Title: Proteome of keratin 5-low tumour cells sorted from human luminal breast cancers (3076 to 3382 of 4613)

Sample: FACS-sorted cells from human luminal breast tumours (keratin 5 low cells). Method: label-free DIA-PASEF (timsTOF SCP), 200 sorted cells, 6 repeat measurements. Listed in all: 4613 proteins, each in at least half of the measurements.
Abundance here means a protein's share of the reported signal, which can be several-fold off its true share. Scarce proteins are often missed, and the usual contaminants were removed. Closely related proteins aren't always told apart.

BRISC and BRCA1-A complex member 2 (BABAM2): 30 ppm; Uroporphyrinogen decarboxylase (UROD): 30 ppm; Superkiller complex protein 8 (SKIC8): 30 ppm; V-type proton ATPase 116 kDa subunit a 3 (TCIRG1): 30 ppm; Remodeling and spacing factor 1 (RSF1): 30 ppm; Long-chain fatty acid transport protein 1 (SLC27A1): 30 ppm; Vacuolar protein sorting-associated protein 11 homolog (VPS11): 30 ppm; ADP-ribose pyrophosphatase, mitochondrial (NUDT9): 30 ppm; Peroxisomal ATPase PEX1 (PEX1): 30 ppm; Ragulator complex protein LAMTOR2 (LAMTOR2): 30 ppm; Importin subunit alpha-1 (KPNA2): 30 ppm; Translationally-controlled tumor protein (TPT1): 30 ppm; Protein PRRC1 (PRRC1): 30 ppm; Coilin (COIL): 30 ppm; CDK-activating kinase assembly factor MAT1 (MNAT1): 29 ppm; Programmed cell death protein 10 (PDCD10): 29 ppm, found in 5 of 6; D-3-phosphoglycerate dehydrogenase (PHGDH): 29 ppm; Kinesin light chain 2 (KLC2): 29 ppm; NEDD8-activating enzyme E1 catalytic subunit (UBA3): 29 ppm; DNA replication licensing factor MCM2 (MCM2): 29 ppm; N-alpha-acetyltransferase 10 (NAA10): 29 ppm; Creatine kinase S-type, mitochondrial (CKMT2): 29 ppm; Histone-lysine N-methyltransferase SETMAR (SETMAR): 29 ppm.
Ribosome-releasing factor 2, mitochondrial (GFM2): 29 ppm; Gasdermin-D (GSDMD): 29 ppm; ER membrane protein complex subunit 4 (EMC4): 29 ppm; Sialidase-1 (NEU1): 29 ppm; Wings apart-like protein homolog (WAPL): 29 ppm; 2-oxoadipate dehydrogenase complex component E1 (DHTKD1): 29 ppm; Cleavage stimulation factor subunit 2 tau variant (CSTF2T): 29 ppm; tRNA-splicing endonuclease subunit Sen34 (TSEN34): 29 ppm; Clustered mitochondria protein homolog (CLUH): 29 ppm; ARF GTPase-activating protein GIT1 (GIT1): 29 ppm; 5'(3')-deoxyribonucleotidase, cytosolic type (NT5C): 29 ppm; Rhotekin (RTKN): 29 ppm; Casein kinase I isoform gamma-2 (CSNK1G2): 29 ppm; Na(+)/H(+) exchange regulatory cofactor NHE-RF2 (NHERF2): 29 ppm; E3 ubiquitin-protein ligase ZNRF2 (ZNRF2): 29 ppm; Cysteine--tRNA ligase, cytoplasmic (CARS1): 29 ppm; Copper transport protein ATOX1 (ATOX1): 29 ppm; UDP-N-acetylglucosamine--peptide N-acetylglucosaminyltransferase 110 kDa subunit (OGT): 29 ppm; Transforming growth factor beta-1-induced transcript 1 protein (TGFB1I1): 29 ppm; SLAIN motif-containing protein 2 (SLAIN2): 29 ppm; Beta-adrenergic receptor kinase 1 (GRK2): 29 ppm; Zinc finger protein 768 (ZNF768): 29 ppm; Serine/threonine-protein kinase PAK 3 (PAK3): 29 ppm.
Endoplasmic reticulum-Golgi intermediate compartment protein 2 (ERGIC2): 29 ppm; Cell growth-regulating nucleolar protein (LYAR): 29 ppm; Heparan sulfate 2-O-sulfotransferase 1 (HS2ST1): 29 ppm; WD repeat domain-containing protein 83 (WDR83): 29 ppm; Vacuolar protein sorting-associated protein 33B (VPS33B): 29 ppm; Phosphatidylserine decarboxylase proenzyme, mitochondrial (PISD): 29 ppm; Translation initiation factor IF-3, mitochondrial (MTIF3): 29 ppm; Cotranscriptional regulator ARB2A (ARB2A): 29 ppm; Helicase MOV-10 (MOV10): 29 ppm; GATOR2 complex protein MIOS (MIOS): 29 ppm; Growth factor receptor-bound protein 7 (GRB7): 29 ppm; Conserved oligomeric Golgi complex subunit 4 (COG4): 29 ppm; Integrin beta-4 (ITGB4): 29 ppm; T-cell immunomodulatory protein (ITFG1): 29 ppm; GTPase-activating protein and VPS9 domain-containing protein 1 (GAPVD1): 29 ppm; Protein TFG (TFG): 28 ppm, found in 5 of 6; Ribosome production factor 1 (RPF1): 28 ppm; Catenin delta-2 (CTNND2): 28 ppm; UDP-N-acetylhexosamine pyrophosphorylase-like protein 1 (UAP1L1): 28 ppm; Nipped-B-like protein (NIPBL): 28 ppm; Brefeldin A-inhibited guanine nucleotide-exchange protein 1 (ARFGEF1): 28 ppm; TBC1 domain family member 5 (TBC1D5): 28 ppm, found in 5 of 6; Histone acetyltransferase type B catalytic subunit (HAT1): 28 ppm.
Negative elongation factor C/D (NELFCD): 28 ppm; Fucose-1-phosphate guanylyltransferase (FPGT): 28 ppm; PHD and RING finger domain-containing protein 1 (PHRF1): 28 ppm; Fermitin family homolog 2 (FERMT2): 28 ppm, found in 5 of 6; Exocyst complex component 8 (EXOC8): 28 ppm; Volume-regulated anion channel subunit LRRC8E (LRRC8E): 28 ppm; Rab3 GTPase-activating protein non-catalytic subunit (RAB3GAP2): 28 ppm; Ubiquitin-conjugating enzyme E2 L5 (UBE2L5): 28 ppm; Nuclear factor 1 C-type (NFIC): 28 ppm; Peripheral plasma membrane protein CASK (CASK): 28 ppm; Ubiquitin carboxyl-terminal hydrolase isozyme L5 (UCHL5): 28 ppm; Protein LRATD2 (LRATD2): 28 ppm; Mediator of RNA polymerase II transcription subunit 1 (MED1): 28 ppm; Putative hydrolase DDAH2 (DDAH2): 28 ppm; Uracil-DNA glycosylase (UNG): 28 ppm; Neurobeachin (NBEA): 28 ppm; Type 1 phosphatidylinositol 4,5-bisphosphate 4-phosphatase (PIP4P1): 28 ppm; Antiviral innate immune response receptor RIG-I (RIGI): 28 ppm; Exosome complex component RRP42 (EXOSC7): 28 ppm; Ubiquitin carboxyl-terminal hydrolase 48 (USP48): 28 ppm; Proto-oncogene c-Rel (REL): 28 ppm; High affinity cationic amino acid transporter 1 (SLC7A1): 28 ppm; Alpha-aminoadipic semialdehyde synthase, mitochondrial (AASS): 28 ppm.
Integrin alpha-6 (ITGA6): 28 ppm; GMP reductase 2 (GMPR2): 28 ppm; Ganglioside-induced differentiation-associated protein 1 (GDAP1): 28 ppm; U8 snoRNA-decapping enzyme (NUDT16): 28 ppm; Developmentally-regulated GTP-binding protein 2 (DRG2): 28 ppm; Tenascin (TNC): 28 ppm; Signal transducing adapter molecule 2 (STAM2): 28 ppm; Midasin (MDN1): 28 ppm; TBC1 domain family member 17 (TBC1D17): 28 ppm; Protein NDRG3 (NDRG3): 28 ppm; Mediator of RNA polymerase II transcription subunit 23 (MED23): 28 ppm, found in 5 of 6; Prothrombin (F2): 28 ppm; PAX3- and PAX7-binding protein 1 (PAXBP1): 28 ppm; Transcription factor p65 (RELA): 28 ppm; Prostaglandin F2 receptor negative regulator (PTGFRN): 28 ppm; Serine/threonine-protein kinase 25 (STK25): 28 ppm; Ubiquitin-associated protein 2 (UBAP2): 28 ppm; DNA polymerase delta subunit 2 (POLD2): 28 ppm; Transcription initiation factor IIE subunit beta (GTF2E2): 28 ppm; E3 ubiquitin-protein ligase MARCHF5 (MARCHF5): 28 ppm; DNA mismatch repair protein Mlh1 (MLH1): 28 ppm; Probable ATP-dependent RNA helicase DDX10 (DDX10): 27 ppm; Cell division cycle protein 23 homolog (CDC23): 27 ppm.
Exosome complex component RRP46 (EXOSC5): 27 ppm; ADP-ribosylation factor GTPase-activating protein 3 (ARFGAP3): 27 ppm; 2-amino-3-ketobutyrate coenzyme A ligase, mitochondrial (GCAT): 27 ppm; WASH complex subunit 4 (WASHC4): 27 ppm; E3 ubiquitin-protein ligase BRE1A (RNF20): 27 ppm; Signal peptide peptidase-like 2A (SPPL2A): 27 ppm; Rho-associated protein kinase 1 (ROCK1): 27 ppm; Dedicator of cytokinesis protein 7 (DOCK7): 27 ppm; Plastin-1 (PLS1): 27 ppm; Insulin-like growth factor 1 receptor (IGF1R): 27 ppm; Unconventional myosin-IXa (MYO9A): 27 ppm, found in 4 of 6; DNA polymerase delta catalytic subunit (POLD1): 27 ppm; Serine/threonine-protein kinase N2 (PKN2): 27 ppm; Putative ribosome-binding factor A, mitochondrial (RBFA): 27 ppm; Dyslexia-associated protein KIAA0319-like protein (KIAA0319L): 27 ppm; Alpha-adducin (ADD1): 27 ppm; Pigment epithelium-derived factor (SERPINF1): 27 ppm; Intermembrane lipid transfer protein VPS13C (VPS13C): 27 ppm; Testis-expressed protein 2 (TEX2): 27 ppm; Protein Wiz (WIZ): 27 ppm; F-box/LRR-repeat protein 19 (FBXL19): 27 ppm; NAD-dependent protein deacylase sirtuin-5, mitochondrial (SIRT5): 27 ppm; Polyhomeotic-like protein 3 (PHC3): 27 ppm.
Large ribosomal subunit protein uL14m (MRPL14): 27 ppm; Disks large homolog 5 (DLG5): 27 ppm; Isopentenyl-diphosphate Delta-isomerase 1 (IDI1): 27 ppm; RalBP1-associated Eps domain-containing protein 2 (REPS2): 27 ppm, found in 5 of 6; Diacylglycerol kinase alpha (DGKA): 27 ppm; Eukaryotic translation initiation factor 5B (EIF5B): 27 ppm; Serine/threonine-protein kinase VRK3 (VRK3): 27 ppm; ETS-related transcription factor Elf-1 (ELF1): 27 ppm; DEP domain-containing mTOR-interacting protein (DEPTOR): 27 ppm; PITH domain-containing protein 1 (PITHD1): 27 ppm; Synaptotagmin-like protein 1 (SYTL1): 27 ppm; MYND-type zinc finger-containing chromatin reader ZMYND8 (ZMYND8): 27 ppm; mRNA (2'-O-methyladenosine-N(6)-)-methyltransferase (PCIF1): 27 ppm; Transmembrane protein 126A (TMEM126A): 27 ppm; Low-density lipoprotein receptor-related protein 8 (LRP8): 27 ppm; Surfeit locus protein 6 (SURF6): 27 ppm, found in 5 of 6; RNA-binding protein Musashi homolog 2 (MSI2): 27 ppm; TBC1 domain family member 15 (TBC1D15): 27 ppm; 45 kDa calcium-binding protein (SDF4): 27 ppm; Death domain-associated protein 6 (DAXX): 27 ppm; Protein PAT1 homolog 1 (PATL1): 27 ppm; UPF0696 protein C11orf68 (C11orf68): 27 ppm; NAD(P)H oxidoreductase RTN4IP1, mitochondrial (RTN4IP1): 27 ppm.
Serine/threonine-protein kinase Nek9 (NEK9): 27 ppm; COP9 signalosome complex subunit 7a (COPS7A): 27 ppm; Peroxisomal biogenesis factor 3 (PEX3): 27 ppm; Geranylgeranyl transferase type-2 subunit alpha (RABGGTA): 27 ppm; Glucose 1,6-bisphosphate synthase (PGM2L1): 27 ppm; Acetyl-CoA carboxylase 1 (ACACA): 27 ppm; Golgi pH regulator A (GPR89A): 27 ppm; UPF0488 protein C8orf33 (C8orf33): 27 ppm; Fibronectin type-III domain-containing protein 3A (FNDC3A): 27 ppm; 1,4-alpha-glucan-branching enzyme (GBE1): 27 ppm; PCI domain-containing protein 2 (PCID2): 27 ppm; Adapter SH3BGRL (SH3BGRL): 27 ppm; Transient receptor potential cation channel subfamily M member 4 (TRPM4): 27 ppm; Sentrin-specific protease 3 (SENP3): 27 ppm; Phosphorylase b kinase regulatory subunit beta (PHKB): 27 ppm; Small ribosomal subunit protein uS17m (MRPS17): 27 ppm; Nuclear inhibitor of protein phosphatase 1 (PPP1R8): 27 ppm; Sterile alpha motif domain-containing protein 1 (SAMD1): 27 ppm; Signal transducer and activator of transcription 3 (STAT3): 27 ppm; Arginine-hydroxylase NDUFAF5, mitochondrial (NDUFAF5): 27 ppm; Interferon regulatory factor 2-binding protein 2 (IRF2BP2): 27 ppm; MARCKS-related protein (MARCKSL1): 27 ppm; Endonuclease III-like protein 1 (NTHL1): 27 ppm.
Stromal membrane-associated protein 2 (SMAP2): 27 ppm; Mitochondrial ornithine transporter 1 (SLC25A15): 26 ppm; E3 ubiquitin-protein ligase BRE1B (RNF40): 26 ppm; COMM domain-containing protein 9 (COMMD9): 26 ppm; M-phase phosphoprotein 8 (MPHOSPH8): 26 ppm; 1-acylglycerol-3-phosphate O-acyltransferase ABHD5 (ABHD5): 26 ppm; Transcription initiation factor TFIID subunit 7 (TAF7): 26 ppm; E3 ubiquitin-protein ligase TRIM33 (TRIM33): 26 ppm; Focal adhesion kinase 1 (PTK2): 26 ppm; G patch domain-containing protein 4 (GPATCH4): 26 ppm, found in 4 of 6; Nesprin-3 (SYNE3): 26 ppm; Formin-binding protein 4 (FNBP4): 26 ppm; HIRA-interacting protein 3 (HIRIP3): 26 ppm; 3'-5' RNA helicase YTHDC2 (YTHDC2): 26 ppm; Protein mono-ADP-ribosyltransferase PARP9 (PARP9): 26 ppm; N(6)-adenosine-methyltransferase non-catalytic subunit METTL14 (METTL14): 26 ppm; N(6)-adenosine-methyltransferase catalytic subunit METTL3 (METTL3): 26 ppm; Cytosolic 5'-nucleotidase 3A (NT5C3A): 26 ppm; Apolipoprotein L2 (APOL2): 26 ppm, found in 5 of 6; Nucleoside diphosphate kinase, mitochondrial (NME4): 26 ppm; V-type proton ATPase subunit C 1 (ATP6V1C1): 26 ppm; E3 ubiquitin-protein ligase NEDD4-like (NEDD4L): 26 ppm; Prefoldin subunit 6 (PFDN6): 26 ppm.
Large ribosomal subunit protein bL34m (MRPL34): 26 ppm; Ribonucleases P/MRP protein subunit POP1 (POP1): 26 ppm; Telomeric repeat-binding factor 2-interacting protein 1 (TERF2IP): 26 ppm; NADH dehydrogenase [ubiquinone] 1 beta subcomplex subunit 6 (NDUFB6): 26 ppm; Protein YIPF5 (YIPF5): 26 ppm; Biorientation of chromosomes in cell division protein 1-like 1 (BOD1L1): 26 ppm; Transcriptional regulator QRICH1 (QRICH1): 26 ppm; Signal recognition particle subunit SRP72 (SRP72): 26 ppm; Tripartite motif-containing protein 14 (TRIM14): 26 ppm; STE20-like serine/threonine-protein kinase (SLK): 26 ppm; Zinc finger C3HC-type protein 1 (ZC3HC1): 26 ppm; Probable RNA-binding protein 19 (RBM19): 26 ppm; Transmembrane protein 201 (TMEM201): 26 ppm; Serum response factor-binding protein 1 (SRFBP1): 26 ppm; Transformation/transcription domain-associated protein (TRRAP): 26 ppm; Complement C3 (C3): 26 ppm; STAM-binding protein (STAMBP): 26 ppm; 60S ribosome subunit biogenesis protein NIP7 homolog (NIP7): 26 ppm; Platelet-activating factor acetylhydrolase 2, cytoplasmic (PAFAH2): 26 ppm; Histone-lysine N-methyltransferase EHMT2 (EHMT2): 26 ppm; Serine dehydratase-like (SDSL): 26 ppm; Proteasome subunit beta type-8 (PSMB8): 26 ppm; Stromal interaction molecule 1 (STIM1): 26 ppm.
Large subunit GTPase 1 homolog (LSG1): 26 ppm; Ubiquitin-like domain-containing CTD phosphatase 1 (UBLCP1): 26 ppm; Adenylyltransferase and sulfurtransferase MOCS3 (MOCS3): 26 ppm; Ras suppressor protein 1 (RSU1): 26 ppm; Methylosome subunit pICln (CLNS1A): 26 ppm; Zinc finger protein ubi-d4 (DPF2): 26 ppm; E3 ubiquitin-protein ligase Itchy homolog (ITCH): 26 ppm, found in 5 of 6; GRIP1-associated protein 1 (GRIPAP1): 26 ppm; AP-3 complex subunit mu-2 (AP3M2): 26 ppm; DnaJ homolog subfamily C member 7 (DNAJC7): 26 ppm; Ribose-phosphate pyrophosphokinase 1 (PRPS1): 26 ppm; Protein PRRC2B (PRRC2B): 26 ppm; B box and SPRY domain-containing protein (BSPRY): 26 ppm; RNA-binding protein FXR2 (FXR2): 26 ppm; Glucosamine-6-phosphate deaminase 1 (GNPDA1): 26 ppm; Immunoglobulin-binding protein 1 (IGBP1): 26 ppm; Serine/threonine-protein phosphatase 4 catalytic subunit (PPP4C): 26 ppm; Huntingtin-interacting protein 1-related protein (HIP1R): 26 ppm; Nebulette (NEBL): 26 ppm; Protein transport protein Sec24A (SEC24A): 26 ppm; Exosome complex component RRP43 (EXOSC8): 26 ppm; Prefoldin subunit 3 (VBP1): 26 ppm; Protein argonaute-2 (AGO2): 26 ppm.
Proteasomal ATPase-associated factor 1 (PAAF1): 26 ppm; Protein kinase C and casein kinase substrate in neurons protein 3 (PACSIN3): 26 ppm; Mediator of RNA polymerase II transcription subunit 20 (MED20): 26 ppm; Ubiquitin-conjugating enzyme E2 K (UBE2K): 25 ppm; Phospholipase D2 (PLD2): 25 ppm; Thimet oligopeptidase (THOP1): 25 ppm; Transmembrane protein 209 (TMEM209): 25 ppm; Phosphorylase b kinase gamma catalytic chain, liver/testis isoform (PHKG2): 25 ppm; Transcription factor 20 (TCF20): 25 ppm; Retinoic acid-induced protein 1 (RAI1): 25 ppm; Anaphase-promoting complex subunit 4 (ANAPC4): 25 ppm; Splicing factor C9orf78 (C9orf78): 25 ppm; CLIP-associating protein 2 (CLASP2): 25 ppm; Mapk-regulated corepressor-interacting protein 1 (MCRIP1): 25 ppm; Sedoheptulokinase (SHPK): 25 ppm; Tight junction protein ZO-3 (TJP3): 25 ppm; Trafficking protein particle complex subunit 1 (TRAPPC1): 25 ppm; Chronophin (PDXP): 25 ppm; Translation machinery-associated protein 16 (TMA16): 25 ppm; Kinesin light chain 1 (KLC1): 25 ppm; Nucleoporin p58/p45 (NUP58): 25 ppm; Germinal-center associated nuclear protein (MCM3AP): 25 ppm; Protein ITPRID2 (ITPRID2): 25 ppm.
Carbonic anhydrase-related protein (CA8): 25 ppm, found in 5 of 6; F-box only protein 38 (FBXO38): 25 ppm, found in 5 of 6; Bcl-2-like protein 11 (BCL2L11): 25 ppm; Queuine tRNA-ribosyltransferase accessory subunit 2 (QTRT2): 25 ppm; Mitochondrial genome maintenance exonuclease 1 (MGME1): 25 ppm; NTF2-related export protein 2 (NXT2): 25 ppm; Protein SCAF11 (SCAF11): 25 ppm; Protein S100-A16 (S100A16): 25 ppm; Kinesin light chain 3 (KLC3): 25 ppm; Geranylgeranyl pyrophosphate synthase (GGPS1): 25 ppm; Zinc phosphodiesterase ELAC protein 2 (ELAC2): 25 ppm; Transcriptional coactivator YAP1 (YAP1): 25 ppm; RUN domain-containing protein 1 (RUNDC1): 25 ppm; Tyrosyl-DNA phosphodiesterase 1 (TDP1): 25 ppm; tRNA (guanine(37)-N(1))-methyltransferase (TRMT5): 25 ppm; Centromere/kinetochore protein zw10 homolog (ZW10): 25 ppm; Serine/threonine-protein phosphatase 5 (PPP5C): 25 ppm; Beta-arrestin-1 (ARRB1): 25 ppm; Golgi to ER traffic protein 4 homolog (GET4): 25 ppm; Queuosine 5'-phosphate N-glycosylase/hydrolase (QNG1): 25 ppm; Protein O-mannosyl-transferase TMTC3 (TMTC3): 25 ppm; Zinc finger protein with KRAB and SCAN domains 1 (ZKSCAN1): 25 ppm; Sodium-dependent multivitamin transporter (SLC5A6): 25 ppm.
COMM domain-containing protein 3 (COMMD3): 25 ppm; Guanine nucleotide-binding protein-like 3-like protein (GNL3L): 25 ppm; Recombining binding protein suppressor of hairless (RBPJ): 25 ppm; Vesicle transport protein GOT1B (GOLT1B): 25 ppm; STING ER exit protein (STEEP1): 25 ppm; Tyrosine-protein phosphatase non-receptor type 6 (PTPN6): 25 ppm; Multiple inositol polyphosphate phosphatase 1 (MINPP1): 25 ppm; Triple functional domain protein (TRIO): 25 ppm.